Title: Bos taurus RPL15 (Large ribosomal subunit protein eL15)

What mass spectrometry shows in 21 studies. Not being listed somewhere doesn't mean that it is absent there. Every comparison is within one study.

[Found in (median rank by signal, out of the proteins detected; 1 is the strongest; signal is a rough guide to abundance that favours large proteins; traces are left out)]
myoblasts [#34 of 4800 (1 study)]
granulosa cells [#230 of 4100 (1 study)]
endometrial epithelial cells [#150 of 1700 (1 study)]
submandibular gland [#240 of 3100 (1 study)]
cumulus cells [#240 of 2100 (1 study)]
anterior pituitary [#370 of 3800 (1 study)]
rumen epithelium [#500 of 3000 (1 study)]
milk somatic cells [#440 of 1500 (1 study)]
testis [#980 of 4400 (1 study)]
kidney [#1100 of 5200 (1 study)]
peripheral blood lymphocytes [#700 of 1900 (1 study)]
oocytes [#390 of 560 (1 study)]
sperm [#820 of 2100 (2 studies, 600 to 1000)]
blastocyst [#890 of 2000 (1 study)]
embryo [#1000 of 1700 (1 study)]
4-6 cell embryo [#1000 of 1600 (1 study)]
8-12 cell embryo [#1000 of 1600 (1 study)]

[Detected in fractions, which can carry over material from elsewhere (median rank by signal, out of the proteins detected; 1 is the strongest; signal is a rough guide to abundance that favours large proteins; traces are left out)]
uterine fluid, extracellular vesicles [#160 of 1600 (2 studies, 77 to 230)]
oviduct, decellularized extracellular matrix [#540 of 2500 (1 study)]
endometrium, decellularized extracellular matrix [#520 of 1900 (1 study)]
ovarian cortex, decellularized extracellular matrix [#520 of 1900 (1 study)]
heart, mitochondria [#840 of 3500 (1 study)]

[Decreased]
conventional differentiation medium vs undifferentiated myoblasts in myoblast medium [primary bovine myoblast lines derived from skeletal muscle and expanded in culture]: 1.9× (n=2)

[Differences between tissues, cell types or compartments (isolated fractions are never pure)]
outer cortex region 1 vs outer cortex region 2 [insoluble fraction of lens cortex fiber cells from bovine lenses]: 5.8× higher (n=4)
outer cortex region 1 vs outer cortex region 2 [soluble fraction of lens cortex fiber cells from bovine lenses]: 6.5× higher (n=4)
ovarian cortex vs ovarian medulla [Bos taurus decellularized extracellular matrix]: 1.8× higher (n=10)